Macaca mulatta NARS1 – Asparagine--tRNA ligase, cytoplasmic

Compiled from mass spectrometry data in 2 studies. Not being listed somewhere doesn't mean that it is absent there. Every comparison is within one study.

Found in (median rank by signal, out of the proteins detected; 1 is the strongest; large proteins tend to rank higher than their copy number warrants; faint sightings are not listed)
• pancreas  rank 370 of 5300 (1 study)
• fallopian tube  rank 610 of 6400 (1 study)
• pituitary gland  rank 710 of 7200 (1 study)
• stomach  rank 680 of 6600 (1 study)
• adrenal gland  rank 940 of 7100 (1 study)
• cecum  rank 970 of 6500 (1 study)
• duodenum  rank 1000 of 5900 (1 study)
• thymus  rank 1200 of 6800 (1 study)
• thyroid gland  rank 1000 of 5000 (1 study)
• hypothalamus  rank 1200 of 6100 (1 study)
• spleen  rank 1200 of 6400 (1 study)
• superior temporal gyrus  rank 1200 of 6000 (1 study)
• supramarginal gyrus  rank 1200 of 6200 (1 study)
• frontal pole  rank 1300 of 6000 (1 study)
• ovary  rank 1200 of 4400 (1 study)
• kidney  rank 1400 of 5900 (1 study)
• entorhinal cortex  rank 660 of 1300 (1 study)
• lung  rank 1500 of 6200 (1 study)
• uterus  rank 1300 of 4800 (1 study)
• hippocampus  rank 1400 of 5800 (1 study)
• ileocecum  rank 1400 of 5300 (1 study)
• skin of back  rank 1400 of 5300 (1 study)
• primary visual cortex  rank 690 of 1200 (1 study)
• aortic arch  rank 1400 of 4800 (1 study)
• carotid artery  rank 1400 of 4500 (1 study)
• skeletal muscle  rank 930 of 2000 (1 study)
• liver  rank 1600 of 4900 (1 study)
• femoral vein  rank 1500 of 3300 (1 study)
• heart  rank 1600 of 3300 (1 study)
• femoral artery  rank 1700 of 3500 (1 study)
• facial skin  rank 1700 of 3400 (1 study)